## Felis catus NSFL1C (NSFL1 cofactor) [A0A5F5XIM5]

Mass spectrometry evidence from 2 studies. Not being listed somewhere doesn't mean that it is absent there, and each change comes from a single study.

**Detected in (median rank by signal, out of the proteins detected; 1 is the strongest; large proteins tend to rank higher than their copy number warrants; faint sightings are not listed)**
oocytes | rank 500 of 3200 (1 study)
skeletal muscle | rank 470 of 2100 (1 study)
connective tissue | rank 1200 of 1800 (1 study)